**Trypanosoma cruzi TCDM_02101, glutamate--tRNA ligase [V5BSE6]**

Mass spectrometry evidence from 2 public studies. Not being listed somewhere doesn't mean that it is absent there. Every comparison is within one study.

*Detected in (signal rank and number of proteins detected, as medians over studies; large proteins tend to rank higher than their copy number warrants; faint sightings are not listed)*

  cultured cells (Trypanosoma cruzi with Rattus norvegicus): no. 290 of 3100 (1 study)
  cultured cells: no. 370 of 3400 (2 studies, 260 to 480)

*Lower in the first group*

  Trypanosoma cruzi Sylvio X10 metacyclic trypomastigotes purified from culture vs Trypanosoma cruzi Sylvio X10 epimastigotes from axenic culture; metacyclic trypomastigotes vs epimastigotes: 1.4× (n=4)